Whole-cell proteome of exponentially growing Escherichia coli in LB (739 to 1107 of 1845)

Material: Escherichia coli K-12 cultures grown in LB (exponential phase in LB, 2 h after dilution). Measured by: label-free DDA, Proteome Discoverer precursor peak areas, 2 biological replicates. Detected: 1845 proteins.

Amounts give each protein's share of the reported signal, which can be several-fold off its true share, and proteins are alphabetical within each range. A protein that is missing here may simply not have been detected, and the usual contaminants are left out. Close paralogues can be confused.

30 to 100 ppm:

| gene name | protein name |
| --- | --- |
| aas | Bifunctional protein Aas |
| acuI | Probable acrylyl-CoA reductase AcuI |
| ade | Adenine deaminase |
| aldB | Aldehyde dehydrogenase B |
| allR | HTH-type transcriptional repressor AllR |
| alr | Alanine racemase, biosynthetic |
| alsB | D-allose-binding periplasmic protein |
| amn | AMP nucleosidase |
| ansA | L-asparaginase 1 |
| aroA | 3-phosphoshikimate 1-carboxyvinyltransferase |
| aroE | Shikimate dehydrogenase (NADP(+)) |
| asnA | Aspartate--ammonia ligase |
| asnB | Asparagine synthetase B [glutamine-hydrolyzing] |
| avtA | Valine--pyruvate aminotransferase |
| baeR | Transcriptional regulatory protein BaeR |
| bamE | Outer membrane protein assembly factor BamE |
| birA | Bifunctional ligase/repressor BirA |
| btsT | Pyruvate/proton symporter BtsT |
| btuE | Thioredoxin/glutathione peroxidase BtuE |
| cbpA | Curved DNA-binding protein |
| cdd | Cytidine deaminase |
| cheA | Chemotaxis protein CheA |
| cheW | Chemotaxis protein CheW |
| cmoB | tRNA U34 carboxymethyltransferase |
| cohE | Prophage repressor CohE |
| corA | Magnesium transport protein CorA |
| cra | Catabolite repressor/activator |
| creA | Protein CreA |
| csrA | Carbon storage regulator |
| cyaY | Iron-sulfur cluster assembly protein CyaY |
| cydC | Glutathione/L-cysteine transport system ATP-binding/permease protein CydC |
| cysB | HTH-type transcriptional regulator CysB |
| cysE | Serine acetyltransferase |
| cysP | Thiosulfate-binding protein |
| cysQ | 3'(2'),5'-bisphosphate nucleotidase CysQ |
| dacB | D-alanyl-D-alanine carboxypeptidase DacB |
| dadX | Alanine racemase, catabolic |
| dcd | dCTP deaminase |
| dcp | Dipeptidyl carboxypeptidase |
| ddlB | D-alanine--D-alanine ligase B |
| dedD | Cell division protein DedD |
| degQ | Periplasmic pH-dependent serine endoprotease DegQ |
| degS | Serine endoprotease DegS |
| deoA | Thymidine phosphorylase |
| dhaM | PEP-dependent dihydroxyacetone kinase, phosphoryl donor subunit DhaM |
| djlA | Co-chaperone protein DjlA |
| dld | Quinone-dependent D-lactate dehydrogenase |
| dnaE | DNA polymerase III subunit alpha |
| dnaG | DNA primase |
| dnaX | DNA polymerase III subunit tau |
| dppF | Dipeptide transport ATP-binding protein DppF |
| dsbG | Thiol:disulfide interchange protein DsbG |
| dusA | tRNA-dihydrouridine(20/20a) synthase |
| dxr | 1-deoxy-D-xylulose 5-phosphate reductoisomerase |
| elbB | Glyoxalase ElbB |
| entA | 2,3-dihydro-2,3-dihydroxybenzoate dehydrogenase |
| entB | Enterobactin synthase component B |
| entE | Enterobactin synthase component E |
| fadD | Long-chain-fatty-acid--CoA ligase |
| fdoH | Formate dehydrogenase-O iron-sulfur subunit |
| fecE | Fe(3+) dicitrate transport ATP-binding protein FecE |
| feoB | Fe(2+) transporter FeoB |
| fkpB | FKBP-type 16 kDa peptidyl-prolyl cis-trans isomerase |
| flgD | Basal-body rod modification protein FlgD |
| flgF | Flagellar basal-body rod protein FlgF |
| flgH | Flagellar L-ring protein |
| flgI | Flagellar P-ring protein |
| fliA | RNA polymerase sigma factor FliA |
| fliG | Flagellar motor switch protein FliG |
| fliM | Flagellar motor switch protein FliM |
| fnr | Fumarate and nitrate reduction regulatory protein |
| focA | Formate channel FocA |
| folP | Dihydropteroate synthase |
| frdB | Fumarate reductase iron-sulfur subunit |
| ftsA | Cell division protein FtsA |
| ftsI | Peptidoglycan D,D-transpeptidase FtsI |
| ftsP | Cell division protein FtsP |
| ftsX | Cell division protein FtsX |
| gadC | Glutamate/gamma-aminobutyrate antiporter |
| galE | UDP-glucose 4-epimerase |
| garR | 2-hydroxy-3-oxopropionate reductase |
| gdhA | NADP-specific glutamate dehydrogenase |
| glcG | Protein GlcG |
| gldA | Glycerol dehydrogenase |
| glgA | Glycogen synthase |
| glk | Glucokinase |
| gloB | Hydroxyacylglutathione hydrolase GloB |
| glpT | Glycerol-3-phosphate transporter |
| gltD | Glutamate synthase [NADPH] small chain |
| gltI | Glutamate/aspartate import solute-binding protein |
| gnsA | Protein GnsA |
| gpmB | Probable phosphoglycerate mutase GpmB |
| gppA | Guanosine-5'-triphosphate,3'-diphosphate pyrophosphatase |
| gshB | Glutathione synthetase |
| gsiB | Glutathione-binding protein GsiB |
| gsk | Guanosine-inosine kinase |
| gss | Bifunctional glutathionylspermidine synthetase/amidase |
| hdeB | Acid stress chaperone HdeB |
| hemG | Protoporphyrinogen IX dehydrogenase [quinone] |
| hflX | GTPase HflX |
| hfq | RNA-binding protein Hfq |
| hinT | Purine nucleoside phosphoramidase |
| hisB | Histidine biosynthesis bifunctional protein HisB |
| hisD | Histidinol dehydrogenase |
| hisG | ATP phosphoribosyltransferase |
| hisI | Histidine biosynthesis bifunctional protein HisIE |
| hmp | Flavohemoprotein |
| hscB | Co-chaperone protein HscB |
| hsdR | Type I restriction enzyme EcoKI endonuclease subunit |
| hsdS | Type I restriction enzyme EcoKI specificity subunit |
| hslJ | Heat shock protein HslJ |
| htpX | Protease HtpX |
| hxpB | Hexitol phosphatase B |
| hybC | Hydrogenase-2 large chain |
| iadA | Isoaspartyl dipeptidase |
| ibpA | Small heat shock protein IbpA |
| ibpB | Small heat shock protein IbpB |
| ilvD | Dihydroxy-acid dehydratase |
| ispA | Farnesyl diphosphate synthase |
| ispB | Octaprenyl diphosphate synthase |
| ispH | 4-hydroxy-3-methylbut-2-enyl diphosphate reductase |
| katE | Catalase HPII |
| lamB | Maltoporin |
| lasT | Uncharacterized tRNA/rRNA methyltransferase LasT |
| lolE | Lipoprotein-releasing system transmembrane protein LolE |
| lpoB | Penicillin-binding protein activator LpoB |
| lptA | Lipopolysaccharide export system protein LptA |
| lptB | Lipopolysaccharide export system ATP-binding protein LptB |
| lptF | Lipopolysaccharide export system permease protein LptF |
| ltaE | Low specificity L-threonine aldolase |
| mdoB | Phosphoglycerol transferase I |
| mdoD | Glucans biosynthesis protein D |
| metH | Methionine synthase |
| metN | Methionine import ATP-binding protein MetN |
| mglA | Galactose/methyl galactoside import ATP-binding protein MglA |
| minC | Septum site-determining protein MinC |
| mlaF | Intermembrane phospholipid transport system ATP-binding protein MlaF |
| mnmA | tRNA-specific 2-thiouridylase MnmA |
| mnmE | tRNA modification GTPase MnmE |
| moaB | Molybdenum cofactor biosynthesis protein B |
| moaC | Cyclic pyranopterin monophosphate synthase |
| mpl | UDP-N-acetylmuramate--L-alanyl-gamma-D-glutamyl-meso-2,6-diaminoheptandioate ligase |
| mppA | Periplasmic murein peptide-binding protein MppA |
| mreC | Cell shape-determining protein MreC |
| mscS | Small-conductance mechanosensitive channel |
| msrA | Peptide methionine sulfoxide reductase MsrA |
| msyB | Acidic protein MsyB |
| mug | G/U mismatch-specific DNA glycosylase |
| mukE | Chromosome partition protein MukE |
| murB | UDP-N-acetylenolpyruvoylglucosamine reductase |
| murF | UDP-N-acetylmuramoyl-tripeptide--D-alanyl-D-alanine ligase |
| murG | UDP-N-acetylglucosamine--N-acetylmuramyl-(pentapeptide) pyrophosphoryl-undecaprenol N-acetylglucosamine transferase |
| nadC | Nicotinate-nucleotide pyrophosphorylase [carboxylating] |
| nagA | N-acetylglucosamine-6-phosphate deacetylase |
| nagC | DNA-binding transcriptional dual regulator NagC |
| nagD | Ribonucleotide monophosphatase NagD |
| nagZ | Beta-hexosaminidase |
| narG | Respiratory nitrate reductase 1 alpha chain |
| narH | Respiratory nitrate reductase 1 beta chain |
| narL | Nitrate/nitrite response regulator protein NarL |
| nrdR | Transcriptional repressor NrdR |
| nudE | ADP compounds hydrolase NudE |
| nudK | GDP-mannose pyrophosphatase |
| nuoE | NADH-quinone oxidoreductase subunit E |
| nuoI | NADH-quinone oxidoreductase subunit I |
| nupC | Nucleoside permease NupC |
| oppD | Oligopeptide transport ATP-binding protein OppD |
| oppF | Oligopeptide transport ATP-binding protein OppF |
| oxyR | DNA-binding transcriptional dual regulator OxyR |
| pabA | Aminodeoxychorismate synthase component 2 |
| patD | Gamma-aminobutyraldehyde dehydrogenase |
| pbpG | D-alanyl-D-alanine endopeptidase |
| pdxH | Pyridoxine/pyridoxamine 5'-phosphate oxidase |
| pdxJ | Pyridoxine 5'-phosphate synthase |
| pdxK | Pyridoxine/pyridoxal/pyridoxamine kinase |
| pheA | Bifunctional chorismate mutase/prephenate dehydratase |
| phoP | Transcriptional regulatory protein PhoP |
| phoU | Phosphate-specific transport system accessory protein PhoU |
| plsC | 1-acyl-sn-glycerol-3-phosphate acyltransferase |
| poxB | Pyruvate dehydrogenase [ubiquinone] |
| ppiA | Peptidyl-prolyl cis-trans isomerase A |
| ppnN | Pyrimidine/purine nucleotide 5'-monophosphate nucleosidase |
| ppnP | Pyrimidine/purine nucleoside phosphorylase |
| pqqU | Pyrroloquinoline quinone transporter |
| prmA | Ribosomal protein L11 methyltransferase |
| prmB | Ribosomal protein uL3 glutamine methyltransferase |
| proC | Pyrroline-5-carboxylate reductase |
| proP | Proline/betaine transporter |
| prpB | 2-methylisocitrate lyase |
| pspC | Phage shock protein C |
| pstB | Phosphate import ATP-binding protein PstB |
| ptrA | Protease 3 |
| purC | Phosphoribosylaminoimidazole-succinocarboxamide synthase |
| purD | Phosphoribosylamine--glycine ligase |
| purH | Bifunctional purine biosynthesis protein PurH |
| pyrF | Orotidine 5'-phosphate decarboxylase |
| pyrH | Uridylate kinase |
| qorA | Quinone oxidoreductase 1 |
| queA | S-adenosylmethionine:tRNA ribosyltransferase-isomerase |
| queC | 7-cyano-7-deazaguanine synthase |
| queD | 6-carboxy-5,6,7,8-tetrahydropterin synthase |
| queE | 7-carboxy-7-deazaguanine synthase |
| queF | NADPH-dependent 7-cyano-7-deazaguanine reductase |
| radA | DNA repair protein RadA |
| raiA | Ribosome-associated inhibitor A |
| rarA | Replication-associated recombination protein A |
| ratA | Ribosome association toxin RatA |
| rbsA | Ribose import ATP-binding protein RbsA |
| rbsK | Ribokinase |
| rdgC | Recombination-associated protein RdgC |
| rdsA | Ribosomal RNA dihydrouridine synthase |
| rep | ATP-dependent DNA helicase Rep |
| rfbC | dTDP-4-dehydrorhamnose 3,5-epimerase |
| rffG | dTDP-glucose 4,6-dehydratase 2 |
| ribA | GTP cyclohydrolase-2 |
| ribF | Bifunctional riboflavin kinase/FMN adenylyltransferase |
| rihA | Pyrimidine-specific ribonucleoside hydrolase RihA |
| rlhA | 23S rRNA 5-hydroxycytidine C2501 synthase |
| rlmA | 23S rRNA (guanine(745)-N(1))-methyltransferase |
| rlmB | 23S rRNA (guanosine-2'-O-)-methyltransferase RlmB |
| rlmD | 23S rRNA (uracil(1939)-C(5))-methyltransferase RlmD |
| rlmE | Ribosomal RNA large subunit methyltransferase E |
| rlmH | Ribosomal RNA large subunit methyltransferase H |
| rlmM | Ribosomal RNA large subunit methyltransferase M |
| roxA | Ribosomal protein uL16 3-hydroxylase |
| rpoN | RNA polymerase sigma-54 factor |
| rraA | Regulator of ribonuclease activity A |
| rsgA | Small ribosomal subunit biogenesis GTPase RsgA |
| rsmB | Ribosomal RNA small subunit methyltransferase B |
| rsmE | Ribosomal RNA small subunit methyltransferase E |
| rstA | Transcriptional regulatory protein RstA |
| rsxG | Ion-translocating oxidoreductase complex subunit G |
| selB | Selenocysteine-specific elongation factor |
| slp | Outer membrane protein Slp |
| slyA | Transcriptional regulator SlyA |
| smpB | SsrA-binding protein |
| sohB | Probable protease SohB |
| solA | N-methyl-L-tryptophan oxidase |
| speG | Spermidine N(1)-acetyltransferase |
| spoT | Bifunctional (p)ppGpp synthase/hydrolase SpoT |
| sppA | Protease 4 |
| spy | Periplasmic chaperone Spy |
| sufC | Probable ATP-dependent transporter SufC |
| tabA | Toxin-antitoxin biofilm protein TabA |
| tas | Protein tas |
| tcdA | tRNA threonylcarbamoyladenosine dehydratase |
| tcyP | L-cystine transporter TcyP |
| tdk | Thymidine kinase |
| tehB | Tellurite methyltransferase |
| thrB | Homoserine kinase |
| tmk | Thymidylate kinase |
| tolA | Tol-Pal system protein TolA |
| tolR | Tol-Pal system protein TolR |
| tonB | Protein TonB |
| treA | Periplasmic trehalase |
| treC | Trehalose-6-phosphate hydrolase |
| trhO | tRNA uridine(34) hydroxylase |
| trmB | tRNA (guanine-N(7)-)-methyltransferase |
| trmH | tRNA (guanosine(18)-2'-O)-methyltransferase |
| trpB | Tryptophan synthase beta chain |
| truA | tRNA pseudouridine synthase A |
| truB | tRNA pseudouridine synthase B |
| tsaB | tRNA threonylcarbamoyladenosine biosynthesis protein TsaB |
| tsaE | tRNA threonylcarbamoyladenosine biosynthesis protein TsaE |
| tsx | Nucleoside-specific channel-forming protein Tsx |
| tyrB | Aromatic-amino-acid aminotransferase |
| tyrR | HTH-type transcriptional regulatory protein TyrR |
| ubiD | 3-octaprenyl-4-hydroxybenzoate carboxy-lyase |
| ubiG | Ubiquinone biosynthesis O-methyltransferase |
| ucpA | Oxidoreductase UcpA |
| ulaR | HTH-type transcriptional regulator UlaR |
| ushA | Protein UshA |
| uspE | Universal stress protein E |
| uspG | Universal stress protein UP12 |
| uvrY | Response regulator UvrY |
| uxaC | Uronate isomerase |
| waaF | Lipopolysaccharide heptosyltransferase 2 |
| waaJ | Lipopolysaccharide 1,2-glucosyltransferase |
| waaU | Putative lipopolysaccharide heptosyltransferase 4 |
| wbbJ | Putative lipopolysaccharide biosynthesis O-acetyl transferase WbbJ |
| wbbK | Putative glycosyltransferase WbbK |
| wecE | dTDP-4-amino-4,6-dideoxygalactose transaminase |
| xseA | Exodeoxyribonuclease 7 large subunit |
| yaaA | DNA-binding and peroxide stress resistance protein YaaA |
| yadG | Uncharacterized ABC transporter ATP-binding protein YadG |
| yafK | Putative L,D-transpeptidase YafK |
| yagU | Inner membrane protein YagU |
| yaiL | Uncharacterized protein YaiL |
| yajO | 1-deoxyxylulose-5-phosphate synthase YajO |
| ybaB | Nucleoid-associated protein YbaB |
| ybeD | UPF0250 protein YbeD |
| ybeL | Uncharacterized protein YbeL |
| ybgI | GTP cyclohydrolase 1 type 2 homolog |
| ybgS | Uncharacterized protein YbgS |
| ybjX | Uncharacterized protein YbjX |
| ycbX | Uncharacterized protein YcbX |
| ycbZ | Putative Lon protease homolog |
| ycdX | Probable phosphatase YcdX |
| ycdY | Chaperone protein YcdY |
| yceH | UPF0502 protein YceH |
| ycgL | Protein YcgL |
| yciA | Acyl-CoA thioester hydrolase YciA |
| yciH | Uncharacterized protein YciH |
| yciK | Uncharacterized oxidoreductase YciK |
| yciN | Protein YciN |
| ydbK | Probable pyruvate-flavodoxin oxidoreductase |
| ydcF | Protein YdcF |
| ydhF | Oxidoreductase YdhF |
| ydhQ | Protein YdhQ |
| ydiY | Uncharacterized protein YdiY |
| yeaD | Putative glucose-6-phosphate 1-epimerase |
| yeaY | Uncharacterized lipoprotein YeaY |
| yegD | Uncharacterized chaperone protein YegD |
| yehS | Uncharacterized protein YehS |
| yeiR | Zinc chaperone YeiR |
| yejK | Nucleoid-associated protein YejK |
| yejM | Inner membrane protein YejM |
| yfaZ | Outer membrane protein YfaZ |
| yfcD | Uncharacterized Nudix hydrolase YfcD |
| yfcE | Phosphodiesterase YfcE |
| yfcZ | UPF0381 protein YfcZ |
| yfdH | Prophage bactoprenol glucosyl transferase homolog |
| yffS | Uncharacterized protein YffS |
| yfgD | Uncharacterized protein YfgD |
| yfhM | Alpha-2-macroglobulin |
| ygaM | Uncharacterized protein YgaM |
| yghJ | Putative lipoprotein AcfD homolog |
| yghU | Disulfide-bond oxidoreductase YghU |
| ygiC | Putative acid--amine ligase YgiC |
| yhdE | dTTP/UTP pyrophosphatase |
| yheO | Uncharacterized protein YheO |
| yhfA | Protein YhfA |
| yhhX | Uncharacterized oxidoreductase YhhX |
| yhiI | Uncharacterized protein YhiI |
| yibL | Uncharacterized protein YibL |
| yidA | Sugar phosphatase YidA |
| yigL | Pyridoxal phosphate phosphatase YigL |
| yiiS | UPF0381 protein YiiS |
| yjeI | Uncharacterized protein YjeI |
| ymdB | O-acetyl-ADP-ribose deacetylase |
| ynfB | UPF0482 protein YnfB |
| ynfD | Uncharacterized protein YnfD |
| ypfJ | Uncharacterized protein YpfJ |
| yqfB | N(4)-acetylcytidine amidohydrolase |
| yqjC | Protein YqjC |
| yqjH | NADPH-dependent ferric-chelate reductase |
| yrdA | Protein YrdA |
| zapD | Cell division protein ZapD |
| zapG | Z-ring associated protein G |
| zipA | Cell division protein ZipA |
| zntA | Zinc/cadmium/lead-transporting P-type ATPase |
| znuA | High-affinity zinc uptake system protein ZnuA |
| zraR | Transcriptional regulatory protein ZraR |

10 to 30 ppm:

| gene | protein |
| --- | --- |
| apbE | FAD:protein FMN transferase |
| aroC | Chorismate synthase |
| cpdA | 3',5'-cyclic adenosine monophosphate phosphodiesterase CpdA |
| cysG | Siroheme synthase |
| fadR | Fatty acid metabolism regulator protein |
| flgG | Flagellar basal-body rod protein FlgG |
| galT | Galactose-1-phosphate uridylyltransferase |
| glgP | Glycogen phosphorylase |
| modE | DNA-binding transcriptional dual regulator ModE |
| mtnN | 5'-methylthioadenosine/S-adenosylhomocysteine nucleosidase |
| nrdD | Anaerobic ribonucleoside-triphosphate reductase |
| serB | Phosphoserine phosphatase |
| uxuB | D-mannonate oxidoreductase |
| ybhG | UPF0194 membrane protein YbhG |
| yciE | Protein YciE |
| yjjX | Inosine/xanthosine triphosphatase |